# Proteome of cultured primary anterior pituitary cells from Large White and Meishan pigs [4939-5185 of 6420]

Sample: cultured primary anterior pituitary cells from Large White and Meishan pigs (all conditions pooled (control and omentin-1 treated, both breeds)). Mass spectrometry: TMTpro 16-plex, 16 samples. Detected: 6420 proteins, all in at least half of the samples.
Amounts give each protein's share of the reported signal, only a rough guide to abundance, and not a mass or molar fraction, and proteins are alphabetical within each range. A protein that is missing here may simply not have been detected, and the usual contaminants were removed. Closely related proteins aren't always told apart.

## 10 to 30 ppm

| Symbol | Protein id | Name |
| --- | --- | --- |
| A0A075B7H9 | A0A075B7H9 | Ig-like domain-containing protein |
| A0A287ACN0 | A0A287ACN0 | Tankyrase 1-binding protein C-terminal domain-containing protein |
| A0A287BHK5 | A0A287BHK5 | Ig-like domain-containing protein |
| AAMDC | A0A4X1UBD1 | Adipogenesis associated Mth938 domain containing |
| ABHD3 | A0A287AUZ1 | Abhydrolase domain containing 3 |
| ADA | A0A8W4FP59 | Adenosine deaminase |
| ADM | P53366 | Pro-adrenomedullin |
| AFTPH | I3LNU3 | Aftiphilin |
| ALOX15 | P16469 | Polyunsaturated fatty acid lipoxygenase ALOX15 |
| ANAPC1 | A0A286ZW91 | Anaphase promoting complex subunit 1 |
| ANTXR2 | K9J4T3 | Anthrax toxin receptor |
| ARID4B | A0A287BN71 | AT-rich interaction domain 4B |
| ATG13 | A0A287A0P6 | Autophagy related 13 |
| ATG9A | A0A480SYV2 | Autophagy-related protein 9 |
| ATP6V1D | A0A8D1QK84 | V-type proton ATPase subunit D |
| AZGP1 | A0A287BJ64 | Alpha-2-glycoprotein 1, zinc-binding |
| AZU1 | P80015 | Azurocidin |
| B3GALNT1 | Q864U6 | UDP-GalNAc:beta-1,3-N-acetylgalactosaminyltransferase 1 |
| B3GALT6 | I3LU42 | Hexosyltransferase |
| B4GALT3 | F1S1A6 | Beta-1,4-galactosyltransferase |
| BCL2L12 | F1RHX9 | BCL2 like 12 |
| BMPR2 | F1SI16 | receptor protein serine/threonine kinase |
| BNIP3L | A0A287AJ70 | BCL2 interacting protein 3 like |
| BRD8 | I3LCW6 | Bromodomain containing 8 |
| BTBD2 | F1SDH6 | BTB domain containing 2 |
| BTD | A0A286ZTX3 | Biotinidase |
| CCDC126 | A0A286ZZT8 | Coiled-coil domain containing 126 |
| CCDC91 | A0A5G2QGH7 | Coiled-coil domain containing 91 |
| CDC42EP1 | A0A480P3R5 | CDC42 effector protein 1 |
| CDR2L | F1RVV7 | Cerebellar degeneration-related protein 2-like |
| CDS1 | A0A286ZWR5 | Phosphatidate cytidylyltransferase |
| CEPT1 | A0A4X1TAC1 | Choline/ethanolaminephosphotransferase 1 |
| CHCHD1 | A0A4X1T0Q3 | Coiled-coil-helix-coiled-coil-helix domain containing 1 |
| CHST12 | F1RI64 | Carbohydrate sulfotransferase |
| CHST9 | F1SBA1 | Carbohydrate sulfotransferase |
| CLDN7 | C3VPJ4 | Claudin |
| CMC2 | A0A4X1SXY7 | COX assembly mitochondrial protein |
| CNOT6L | A0A287BJW7 | poly(A)-specific ribonuclease |
| CNOT7 | A0A4X1U0W1 | CCR4-NOT transcription complex subunit 7 |
| COA5 | A0A287AXG8 | Cytochrome c oxidase assembly factor 5 |
| COL8A1 | A0A8D0VZ59 | Collagen type VIII alpha 1 chain |
| COMMD3 | A0A4X1TSS3 | COMM domain-containing protein 3 |
| CPA4 | I3L559 | Carboxypeptidase A4 |
| CPB1 | P09955 | Carboxypeptidase B |
| CST3 | Q0Z8R0 | Cystatin C |
| CUL7 | A0A8W4FFW7 | Cullin 7 |
| CWC15 | A0A287BRL0 | Spliceosome-associated protein CWC15 homolog |
| DCHS1 | I3LUS1 | Dachsous cadherin-related 1 |
| DCP1A | I3LHS8 | mRNA-decapping enzyme 1A |
| DDB2 | F1SIC1 | DNA damage-binding protein 2 |
| DDHD1 | A0A5G2R7G4 | DDHD domain containing 1 |
| DDO | A3KCL7 | D-aspartate oxidase |
| DDX50 | F1SUG8 | RNA helicase |
| DHDDS | A0A480VCV9 | Alkyl transferase |
| DIP2A | A0A287BAX7 | Disco interacting A |
| DLG3 | F1RTL4 | Discs large MAGUK scaffold protein 3 |
| DNASE2 | O62855 | Deoxyribonuclease-2-alpha |
| DPM3 | A0A8W4FL18 | Dolichol-phosphate mannosyltransferase subunit 3 |
| DPY30 | F2Z5F7 | Dpy-30 histone methyltransferase complex regulatory subunit |
| EIF2B4 | A0A287AKW8 | Translation initiation factor eIF-2B subunit delta |
| ELP2 | I3L616 | Elongator complex protein 2 |
| EXOC3L2 | A0A286ZML5 | Exocyst complex component 3 like 2 |
| EXOSC9 | F1S1T6 | Exosome complex component RRP45 |
| F13A1 | K7GQL2 | Coagulation factor XIII A chain |
| FAM169A | A0A4X1SRB7 | Family with sequence similarity 169 member A |
| FANCD2 | A0A287A065 | FA complementation group D2 |
| FARP2 | A0A287BRV9 | FERM, ARH/RhoGEF and pleckstrin domain protein 2 |
| FSIP2 | A0A8W4FAN8 | Fibrous sheath interacting protein 2 |
| FYTTD1 | A0A5G2QUB4 | UAP56-interacting factor |
| GAMT | A0A286ZU36 | Guanidinoacetate N-methyltransferase |
| GAR1 | I3LVQ6 | H/ACA ribonucleoprotein complex subunit |
| GAS6 | A0A287AYJ5 | Growth arrest specific 6 |
| GATC | A0A4X1T4U0 | Glutamyl-tRNA(Gln) amidotransferase subunit C, mitochondrial |
| GNA14 | A4L2Z4 | G protein subunit alpha 14 |
| GPN1 | F1SEE2 | GPN-loop GTPase |
| GPR39 | B2ZHY2 | G-protein coupled receptor 39 |
| GTF2E1 | A0A8W4FNR9 | General transcription factor IIE subunit 1 |
| HDAC6 | A0A287BPX4 | histone deacetylase |
| HEG1 | A0A8W4FBM7 | Heart development protein with EGF like domains 1 |
| HELB | A0A287AAH7 | DNA helicase B |
| HIST1H3E | F1RVA0 | Histone H3 |
| HMGA2 | A0A8W4F7A7 | High mobility group AT-hook 2 |
| HS6ST1 | I3LAM6 | Heparan-sulfate 6-O-sulfotransferase |
| HSCB | A0A287AIR5 | HscB mitochondrial iron-sulfur cluster cochaperone |
| HSPB11 | I3LB08 | Heat shock protein family B (small) member 11 |
| HYCC1 | I3LJX1 | Family with sequence similarity 126 member A |
| IFT172 | I3LPC6 | Intraflagellar transport 172 |
| IFT74 | A0A4X1WCI1 | Intraflagellar transport 74 |
| INTS12 | I3LT26 | Integrator complex subunit 12 |
| INTS3 | F1SFW4 | Integrator complex subunit 3 |
| KIF2B | F1RSG0 | Kinesin-like protein |
| KIF2C | F1S346 | Kinesin-like protein |
| KLHDC4 | A0A5G2R6W0 | Kelch domain containing 4 |
| KPNA1 | I3L9F7 | Importin subunit alpha-5 |
| LAMTOR5 | Q66X52 | Ragulator complex protein LAMTOR5 |
| LDLRAP1 | A0A5G2QWD8 | Low density lipoprotein receptor adaptor protein 1 |
| LEO1 | F1RZB7 | RNA polymerase-associated protein LEO1 |
| LIMK2 | A0A287B8P5 | LIM domain kinase 2 |
| LIPT2 | I3LDL3 | Putative lipoyltransferase 2, mitochondrial |
| LMCD1 | Q5PXT2 | LIM and cysteine-rich domains protein 1 |
| LOC100626407 | F1RNK4 | Cationic amino acid transporter C-terminal domain-containing protein |
| LOC106510200 | A0A5G2R4D9 | Glutathione S-transferase |
| LOC110257936 | A0A287AHH2 | Putative GTP-binding protein 6 |
| LSM14B | A0A287BMP1 | LSM family member 14B |
| MAP4K3 | A0A480QEK6 | Mitogen-activated protein kinase kinase kinase kinase 3 |
| MARF1 | A0A5G2R6F1 | Meiosis regulator and mRNA stability factor 1 |
| MBD2 | A0A5G2R340 | Methyl-CpG binding domain protein 2 |
| MBNL1 | A0A8D1UKQ0 | Muscleblind like splicing regulator 1 |
| MCTP2 | A0A287AIU9 | Multiple C2 and transmembrane domain containing 2 |
| MED1 | F1RWL2 | Mediator of RNA polymerase II transcription subunit 1 |
| MED25 | A0A5G2QZC7 | Mediator of RNA polymerase II transcription subunit 25 |
| MEPCE | F1RMY9 | RNA methyltransferase |
| MERTK | A0A287A2E8 | receptor protein-tyrosine kinase |
| MFSD8 | F1RRA9 | Major facilitator superfamily domain containing 8 |
| MICALL1 | A0A287A7W9 | MICAL like 1 |
| MINDY4 | F1SII8 | Ubiquitin carboxyl-terminal hydrolase MINDY |
| MKLN1 | A0A480JKX5 | Muskelin 1 |
| MLKL | A0A287AG10 | Mixed lineage kinase domain like pseudokinase |
| MNS1 | A0A5G2RCJ8 | Meiosis-specific nuclear structural protein 1 |
| MRPL14 | A0A287BMZ6 | Large ribosomal subunit protein uL14m |
| MRPL52 | F1S9B7 | Large ribosomal subunit protein mL52 |
| MRPS6 | A0A5G2RAK4 | Small ribosomal subunit protein bS6m |
| MST1R | I3LG23 | Hepatocyte growth factor receptor |
| MTMR10 | F1SNR2 | Myotubularin-related protein 10 |
| MYD88 | A2TF48 | Myeloid differentiation primary response protein MyD88 |
| NAA20 | A0A4X1V2W2 | N-alpha-acetyltransferase 20 |
| NADSYN1 | A0A480X661 | Glutamine-dependent NAD(+) synthetase |
| NECTIN4 | A0A5G2R8P3 | Nectin cell adhesion molecule 4 |
| NEK7 | A0A4X1SPG3 | NEK6-subfamily protein kinase |
| NELL2 | A0A287B1U6 | Protein kinase C-binding protein NELL2 |
| NFXL1 | A0A287A523 | Nuclear transcription factor, X-box binding like 1 |
| NHSL1 | A0A287BJM9 | NHS like 1 |
| NLE1 | I3LTI2 | Notchless protein homolog 1 |
| NOL12 | I3LFR6 | Nucleolar protein 12 |
| NOP10 | A0A4X1UUF9 | Nucleolar protein 10 |
| NOPCHAP1 | I3LPE1 | NOP protein chaperone 1 |
| NOTCH1 | A0A287B1L8 | Neurogenic locus notch homolog protein 1 |
| NPNT | A0A287AU52 | Nephronectin |
| NSUN3 | A0A5G2QZ71 | NOP2/Sun RNA methyltransferase 3 |
| NSUN5 | A0A480RAA0 | NOP2/Sun RNA methyltransferase 5 |
| NUBPL | A0A4X1T5Q9 | NUBP iron-sulfur cluster assembly factor, mitochondrial |
| NUF2 | F1S216 | NUF2 component of NDC80 kinetochore complex |
| NUP37 | A0A287BL76 | Nucleoporin 37 |
| NUP43 | A0A287BM32 | Nucleoporin 43 |
| ORC2 | F1SI53 | Origin recognition complex subunit 2 |
| PAFAH1B2 | A0A4X1SWN4 | 1-alkyl-2-acetylglycerophosphocholine esterase |
| PARN | A0A5G2RG64 | Poly(A)-specific ribonuclease PARN |
| PATL1 | A0A8D0YAJ6 | Protein PAT1 homolog 1 |
| PDGFD | A0A287B0E9 | Platelet-derived growth factor D |
| PGAP4 | I3LG32 | Post-GPI attachment to proteins GalNAc transferase 4 |
| PGK2 | Q6RI85 | Phosphoglycerate kinase 2 |
| PLPP2 | A0A8D0VXV1 | Phospholipid phosphatase 2 |
| PMEPA1 | A0A287BBB7 | Prostate transmembrane protein, androgen induced 1 |
| POMT1 | A0A287BKQ3 | Dolichyl-phosphate-mannose--protein mannosyltransferase |
| PPCDC | A0A4X1TSH6 | Phosphopantothenoylcysteine decarboxylase |
| PPIC | A0A287AEA2 | Peptidyl-prolyl cis-trans isomerase |
| PPIL4 | I3LGX0 | Peptidyl-prolyl cis-trans isomerase |
| PPM1B | F1S5K0 | protein-serine/threonine phosphatase |
| PPP2R3A | A0A287AAK4 | Protein phosphatase 2 regulatory subunit Balpha |
| PRCP | F1STV0 | Prolylcarboxypeptidase |
| PRKAB2 | F1SDB6 | 5-AMP-activated protein kinase subunit beta-2 |
| PRPF39 | F1SI15 | Pre-mRNA processing factor 39 |
| PRRG4 | A0A4X1SUT8 | Proline rich and Gla domain 4 |
| PSMB6 | A0A5G2R4Y9 | Proteasome 20S subunit beta 6 |
| PSMD10 | A0A4X1W5E4 | Proteasome 26S subunit, non-ATPase 10 |
| PSRC1 | A0A287BD50 | Proline and serine rich coiled-coil 1 |
| PTGR1 | Q29073 | Prostaglandin reductase 1 |
| PTMA | A0A287AEQ0 | Prothymosin alpha |
| PUDP | I3LS97 | Pseudouridine-5-phosphatase isoform b |
| RAB24 | A0A5G2QWM5 | RAB24, member RAS onco family |
| RBKS | A0A287A7K4 | Ribokinase |
| RBM7 | F1SJV7 | RNA binding motif protein 7 |
| RHOU | I3L6G1 | Ras homolog family member U |
| RMND5A | A0A287A873 | Required for meiotic nuclear division 5 homolog A |
| RNASEH2A | F1SDX8 | Ribonuclease |
| RNF114 | Q6J1I8 | E3 ubiquitin-protein ligase RNF114 |
| RNF31 | A0A287BGB4 | RBR-type E3 ubiquitin transferase |
| RPUSD4 | F1S6H1 | Pseudouridylate synthase RPUSD4, mitochondrial |
| SCEL | F1RP76 | Sciellin |
| SCRN2 | A0A287BJ40 | Secernin-2 |
| SDC3 | A0A287B286 | Syndecan |
| SDE2 | A0A8W4FFC9 | Replication stress response regulator SDE2 |
| SELENOM | A0A8W4FJJ8 | Selenoprotein M |
| SERHL2 | A0A286ZYD0 | Serine hydrolase like 2 |
| SERINC5 | A0A4X1T661 | Serine incorporator 5 |
| SETD2 | A0A287B896 | [histone H3]-lysine(36) N-trimethyltransferase |
| SGPP2 | A0A5G2QIU3 | Sphingosine-1-phosphate phosphatase 2 |
| SIRPA | M9MMN6 | Ig-like domain-containing protein |
| SIRT5 | A0A287AF07 | NAD-dependent protein deacylase sirtuin-5, mitochondrial |
| SLC23A2 | A0A4X1UGR8 | Solute carrier family 23 member 2 |
| SLC25A27 | I3LSK2 | Solute carrier family 25 member 27 |
| SLC25A39 | I3LL52 | Mitochondrial glutathione transporter SLC25A39 |
| SLC2A8 | A0A480HHY7 | Solute carrier family 2 member 8 |
| SLC9A8 | F1SBE3 | Sodium/hydrogen exchanger |
| SLTM | F1S050 | SAFB like transcription modulator |
| SMDT1 | F1SJP7 | Essential MCU regulator, mitochondrial |
| SNX20 | A0A287ANV6 | Sorting nexin 20 |
| SP140 | A0A8W4FK58 | SP140 nuclear body protein |
| SPART | F1RSR1 | Spartin |
| SPC25 | A0A480PW82 | Kinetochore protein SPC25 |
| SPEF2 | Q2IA00 | Sperm flagellar protein 2 |
| SPPL3 | F1RJH1 | Signal peptide peptidase like 3 |
| STAG1 | A0A5G2R592 | Cohesin subunit SA |
| STAT2 | O02799 | Signal transducer and activator of transcription 2 |
| STING1 | B8XX90 | Stimulator of interferon genes protein |
| STK39 | A0A5G2QZU5 | non-specific serine/threonine protein kinase |
| SYNJ2BP | A0A8D1WSB0 | Synaptojanin 2 binding protein |
| SYNRG | A0A287BG81 | Synergin gamma |
| TCN2 | F1RPE4 | Transcobalamin-2 |
| TCTN3 | F1SC46 | Tectonic family member 3 |
| TGFB1I1 | A0A287A5A2 | Transforming growth factor beta-1-induced transcript 1 protein |
| THUMPD2 | A0A5G2R4I0 | THUMP domain containing 2 |
| TMCC1 | A0A4X1UBY9 | Transmembrane and coiled-coil domain family 1 |
| TMEM248 | F1RJI0 | Transmembrane protein 248 |
| TMEM62 | F1SI46 | Transmembrane protein 62 |
| TNK1 | A0A5G2QU12 | Tyrosine kinase non receptor 1 |
| TOE1 | F1S369 | Target of EGR1, exonuclease |
| TRAF3IP2 | A0A4X1V9X5 | TRAF3 interacting protein 2 |
| TRAM2 | A0A287A9W0 | Translocation associated membrane protein 2 |
| TRAPPC6B | A0A4X1SVM0 | Trafficking protein particle complex subunit 6B |
| TRIM56 | A0A287BCK2 | RING-type E3 ubiquitin transferase |
| TRMT61A | A0A287BGP5 | tRNA (adenine(58)-N(1))-methyltransferase catalytic subunit TRMT61A |
| TSPO | Q6UN27 | Translocator protein |
| TTC4 | A0A287BLM8 | Tetratricopeptide repeat domain 4 |
| TTC7B | F1SDA4 | Tetratricopeptide repeat domain 7B |
| TUBB4A | A0A480UV25 | Tubulin beta chain |
| TUBG2 | A0A287BRH5 | Tubulin gamma chain |
| TUBGCP5 | I3L738 | Gamma-tubulin complex component |
| UBE2J2 | A0A4X1W8Z8 | E2 ubiquitin-conjugating enzyme |
| UBL3 | A0A287B7A4 | Ubiquitin-like protein |
| UNC13C | A0A287BHA7 | Unc-13 homolog C |
| USP16 | A0A286ZPB7 | Ubiquitin carboxyl-terminal hydrolase 16 |
| VANGL2 | F1RJY3 | Vang-like protein |
| VIPAS39 | A0A287BSI0 | Spermatogenesis-defective protein 39 homolog |
| VMP1 | F1S226 | Vacuole membrane protein 1 |
| VPS13D | A0A287AE79 | Vacuolar protein sorting 13 homolog D |
| VPS50 | A0A5G2QKW5 | VPS50 subunit of EARP/GARPII complex |
| WIPI2 | A0A5G2R553 | WD repeat domain phosphoinositide-interacting protein 2 |
| WIZ | A0A287AZ33 | WIZ zinc finger |
| XRCC1 | F1RMW4 | X-ray repair cross complementing 1 |
| XRN1 | A0A5G2QSC5 | 5-3 exoribonuclease 1 |
| YJU2 | A0A5G2QX80 | Splicing factor YJU2 |
| ZC3HC1 | F1SMR6 | Zinc finger C3HC-type containing 1 |
| ZDHHC2 | A0A480WFR8 | Palmitoyltransferase |
| ZHX2 | I3LS99 | Zinc fingers and homeoboxes 2 |
| ZMYND8 | A0A5G2Q6Q2 | Zinc finger MYND-type containing 8 |
| ZNG1A | F1SJE8 | CobW C-terminal domain-containing protein |